== Danio rerio Serine/threonine-protein phosphatase 2A 55 kDa regulatory subunit B delta isoform (ppp2r2d) [Q6NY64] ==

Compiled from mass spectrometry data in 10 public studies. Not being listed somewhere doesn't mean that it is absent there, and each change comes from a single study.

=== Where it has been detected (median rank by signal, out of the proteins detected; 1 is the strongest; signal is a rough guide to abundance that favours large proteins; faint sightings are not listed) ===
* retina	no. 270 of 1300 (1 study)
* brain	no. 440 of 800 (1 study)
* embryo	no. 1900 of 5700 (2 studies, 1200 to 2600)
* larva	no. 2200 of 6000 (1 study)
* sperm	no. 2100 of 4700 (1 study)
* PAC2 cells	no. 2600 of 6400 (1 study)
* ventricle	no. 3100 of 5000 (1 study)
* liver	no. 3100 of 5200 (1 study)
* atrium	no. 3200 of 5300 (1 study)
* larval trunk	no. 3400 of 5700 (1 study)